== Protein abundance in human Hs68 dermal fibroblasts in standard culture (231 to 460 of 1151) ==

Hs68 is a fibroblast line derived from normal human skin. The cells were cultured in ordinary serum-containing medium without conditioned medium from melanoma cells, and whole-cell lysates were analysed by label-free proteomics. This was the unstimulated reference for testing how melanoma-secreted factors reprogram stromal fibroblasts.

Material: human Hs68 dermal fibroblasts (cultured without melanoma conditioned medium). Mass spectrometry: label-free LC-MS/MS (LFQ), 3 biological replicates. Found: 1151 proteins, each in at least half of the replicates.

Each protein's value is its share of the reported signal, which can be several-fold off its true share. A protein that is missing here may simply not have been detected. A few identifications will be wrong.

231. PGM3 [O95394]: 0.051%
232. ARPC4 [P59998]: 0.05%
233. CKAP4 [Q07065]: 0.05%
234. REXO2 [Q9Y3B8]: 0.05%
235. PGM1 [P36871]: 0.049%
236. KPNB1 [Q14974]: 0.049%
237. YWHAQ [P27348]: 0.049%
238. SH3BGRL [O75368]: 0.049%
239. ARPC3 [O15145]: 0.049%
240. OLA1 [Q9NTK5]: 0.049%
241. UBE2N/UBE2NL [P61088]: 0.049%
242. GSTM3 [P21266]: 0.048%
243. CLTB [P09497]: 0.048%
244. FKBP9 [O95302]: 0.048%
245. ATP6V1A [P38606]: 0.048%
246. UBE2V1 [Q13404]: 0.048%
247. RHOA [P61586]: 0.048%
248. EHD1 [Q9H4M9]: 0.048%
249. CDV3 [Q9UKY7]: 0.047%
250. RNH1 [P13489]: 0.045%
251. LPP [Q93052]: 0.045%
252. CBR1 [P16152]: 0.045%
253. CNDP2 [Q96KP4]: 0.045%
254. RANBP1 [P43487]: 0.044%
255. CSTB [P04080]: 0.044%
256. STMN1 [P16949]: 0.044%
257. CANX [P27824]: 0.044%
258. PPA1 [Q15181]: 0.044%
259. RRBP1 [Q9P2E9]: 0.044%
260. FKBP3 [Q00688]: 0.044%
261. MYL9 [P24844]: 0.043%
262. MAPK1 [P28482]: 0.043%
263. ERP29 [P30040]: 0.043%
264. TNC [P24821]: 0.042%
265. CYB5R3 [P00387]: 0.042%
266. LTA4H [P09960]: 0.042%
267. PSMA7 [O14818]: 0.042%
268. KIF5B [P33176]: 0.042%
269. NPEPPS [P55786]: 0.041%
270. UAP1 [Q16222]: 0.041%
271. CLTA [P09496]: 0.04%
272. CAST [P20810]: 0.04%
273. PAICS [P22234]: 0.04%
274. ACOT7 [O00154]: 0.04%
275. GBF1 [Q92538]: 0.039%
276. DDAH1 [O94760]: 0.039%
277. GDI1 [P31150]: 0.039%
278. HSPH1 [Q92598]: 0.039%
279. ANXA7 [P20073]: 0.039%
280. GREM1 [O60565]: 0.039%
281. GART [P22102]: 0.038%
282. GOT1 [P17174]: 0.038%
283. ALDH9A1 [P49189]: 0.038%
284. AP2B1 [P63010]: 0.038%
285. CMPK1 [P30085]: 0.038%
286. MYH14 [Q7Z406]: 0.038%
287. TBCA [O75347]: 0.037%
288. EPRS1 [P07814]: 0.037%
289. PFKP [Q01813]: 0.037%
290. PCMT1 [P22061]: 0.037%
291. HNRNPA1/HNRNPA1L2 [P09651]: 0.037%
292. PSME2 [Q9UL46]: 0.036%
293. S100A13 [Q99584]: 0.036%
294. CSE1L [P55060]: 0.036%
295. COL6A1 [P12109]: 0.035%
296. ERP44 [Q9BS26]: 0.035%
297. FERMT2 [Q96AC1]: 0.035%
298. AK1 [P00568]: 0.035%
299. PSMA6 [P60900]: 0.034%
300. ATOX1 [O00244]: 0.034%
301. CPPED1 [Q9BRF8]: 0.034%
302. DPP3 [Q9NY33]: 0.034%
303. SRM [P19623]: 0.034%
304. VPS35 [Q96QK1]: 0.034%
305. UBA6 [A0AVT1]: 0.034%
306. STAT1 [P42224]: 0.033%
307. P4HA2 [O15460]: 0.033%
308. SERPINB6 [P35237]: 0.032%
309. MYL1/MYL3 [P05976]: 0.032%
310. MTAP [Q13126]: 0.032%
311. RDX [P35241]: 0.032%
312. XPO1 [O14980]: 0.032%
313. PTBP1 [P26599]: 0.032%
314. CAMK2D [Q13557]: 0.032%
315. IDH1 [O75874]: 0.032%
316. USP14 [P54578]: 0.032%
317. PSMD11 [O00231]: 0.031%
318. VASP [P50552]: 0.031%
319. CTSD [P07339]: 0.031%
320. PEPD [P12955]: 0.031%
321. RUVBL1 [Q9Y265]: 0.031%
322. DYNC1I2 [Q13409]: 0.031%
323. TWF2 [Q6IBS0]: 0.031%
324. PSMC5 [P62195]: 0.031%
325. CALR [P27797]: 0.031%
326. CAP2 [P40123]: 0.031%
327. DCTN2 [Q13561]: 0.031%
328. CAVIN1 [Q6NZI2]: 0.031%
329. YWHAH [Q04917]: 0.031%
330. XRCC6 [P12956]: 0.031%
331. PLOD1 [Q02809]: 0.031%
332. IPO5 [O00410]: 0.03%
333. UGGT1 [Q9NYU2]: 0.03%
334. LAP3 [P28838]: 0.03%
335. LAMC1 [P11047]: 0.03%
336. EIF4H [Q15056]: 0.03%
337. PSMA3 [P25788]: 0.03%
338. AKR1A1 [P14550]: 0.03%
339. HEBP2 [Q9Y5Z4]: 0.03%
340. PSMA4 [P25789]: 0.03%
341. NEK7 [Q8TDX7]: 0.03%
342. OTUB1 [Q96FW1]: 0.03%
343. FUBP1 [Q96AE4]: 0.03%
344. TXNDC17 [Q9BRA2]: 0.03%
345. SCRN1 [Q12765]: 0.03%
346. SERPINB1 [P30740]: 0.029%
347. COL6A2 [P12110]: 0.029%
348. UCHL3 [P15374]: 0.029%
349. ABCE1 [P61221]: 0.029%
350. HDLBP [Q00341]: 0.029%
351. PAFAH1B1 [P43034]: 0.029%
352. PSAP [P07602]: 0.029%
353. GFPT1 [Q06210]: 0.028%
354. PFKL [P17858]: 0.028%
355. CALU [O43852]: 0.028%
356. NDRG1 [Q92597]: 0.028%
357. ERO1A [Q96HE7]: 0.028%
358. H1-2 [P16403]: 0.027%
359. CARS1 [P49589]: 0.027%
360. CAPG [P40121]: 0.027%
361. VARS1 [P26640]: 0.027%
362. PSMC1 [P62191]: 0.027%
363. ACO1 [P21399]: 0.027%
364. CORO1B [Q9BR76]: 0.027%
365. PSMC6 [P62333]: 0.026%
366. PSMA5 [P28066]: 0.026%
367. USP5 [P45974]: 0.026%
368. RUVBL2 [Q9Y230]: 0.026%
369. PPP1CB [P62140]: 0.026%
370. DBI [P07108]: 0.026%
371. RCN1 [Q15293]: 0.026%
372. CPNE1 [Q99829]: 0.026%
373. GBP1 [P32455]: 0.026%
374. TWF1 [Q12792]: 0.026%
375. GMPR2 [Q9P2T1]: 0.026%
376. ILK [Q13418]: 0.026%
377. HNRNPK [P61978]: 0.025%
378. NUDC [Q9Y266]: 0.025%
379. FARSB [Q9NSD9]: 0.025%
380. PSMB5 [P28074]: 0.025%
381. ACTR1A [P61163]: 0.025%
382. S100A16 [Q96FQ6]: 0.025%
383. PGLS [O95336]: 0.025%
384. PDLIM4 [P50479]: 0.024%
385. AHSA1 [O95433]: 0.024%
386. ARF4 [P18085]: 0.024%
387. EMILIN1 [Q9Y6C2]: 0.024%
388. GMPS [P49915]: 0.024%
389. CAPZA2 [P47755]: 0.024%
390. MCTS1 [Q9ULC4]: 0.024%
391. GSS [P48637]: 0.024%
392. SERBP1 [Q8NC51]: 0.024%
393. PAFAH1B2 [P68402]: 0.024%
394. ATP6V1E1 [P36543]: 0.024%
395. NONO [Q15233]: 0.024%
396. RSU1 [Q15404]: 0.024%
397. CAPN2 [P17655]: 0.024%
398. DCTN1 [Q14203]: 0.024%
399. PREP [P48147]: 0.024%
400. ITGB1 [P05556]: 0.024%
401. PRPS1 [P60891]: 0.023%
402. HEXA [P06865]: 0.023%
403. SBDS [Q9Y3A5]: 0.023%
404. ARF1/ARF3 [P84077]: 0.023%
405. TRIM28 [Q13263]: 0.023%
406. ANPEP [P15144]: 0.023%
407. FKBP4 [Q02790]: 0.023%
408. PSMD9 [O00233]: 0.023%
409. DARS1 [P14868]: 0.022%
410. RPS28 [P62857]: 0.022%
411. THBS1 [P07996]: 0.022%
412. COL3A1 [P02461]: 0.022%
413. SAE1 [Q9UBE0]: 0.022%
414. RPL6 [Q02878]: 0.022%
415. RARS1 [P54136]: 0.022%
416. SEC31A [O94979]: 0.022%
417. XRCC5 [P13010]: 0.022%
418. NAGK [Q9UJ70]: 0.022%
419. PPP2CB/PPP2CA [P62714]: 0.022%
420. SNX12 [Q9UMY4]: 0.022%
421. LRPAP1 [P30533]: 0.022%
422. GLRX3 [O76003]: 0.021%
423. PSMD1 [Q99460]: 0.021%
424. DNM1L [O00429]: 0.021%
425. PNP [P00491]: 0.021%
426. CACYBP [Q9HB71]: 0.021%
427. SEC13 [P55735]: 0.021%
428. ASS1 [P00966]: 0.021%
429. GLRX [P35754]: 0.021%
430. DDX39B [Q13838]: 0.021%
431. CUL4B [Q13620]: 0.021%
432. DDT/DDTL [P30046]: 0.021%
433. NIBAN2 [Q96TA1]: 0.02%
434. PSMC2 [P35998]: 0.02%
435. APEX1 [P27695]: 0.02%
436. TES [Q9UGI8]: 0.02%
437. ATP6V1B2 [P21281]: 0.02%
438. RAB7A [P51149]: 0.02%
439. CDC42 [P60953]: 0.02%
440. FTH1 [P02794]: 0.019%
441. IARS1 [P41252]: 0.019%
442. DDX17 [Q92841]: 0.019%
443. FABP5 [Q01469]: 0.019%
444. PRKCSH [P14314]: 0.019%
445. NHLRC2 [Q8NBF2]: 0.019%
446. CAV1 [Q03135]: 0.019%
447. YBX1 [P67809]: 0.019%
448. PSMD2 [Q13200]: 0.019%
449. LARS1 [Q9P2J5]: 0.019%
450. PSMB7 [Q99436]: 0.019%
451. DAP [P51397]: 0.019%
452. MESD [Q14696]: 0.019%
453. DDX1 [Q92499]: 0.019%
454. RAP1GDS1 [P52306]: 0.019%
455. ANXA3 [P12429]: 0.019%
456. STRAP [Q9Y3F4]: 0.019%
457. HSD17B4 [P51659]: 0.019%
458. HPRT1 [P00492]: 0.019%
459. HSP90AA1 [P07900]: 0.018%
460. EHD2 [Q9NZN4]: 0.018%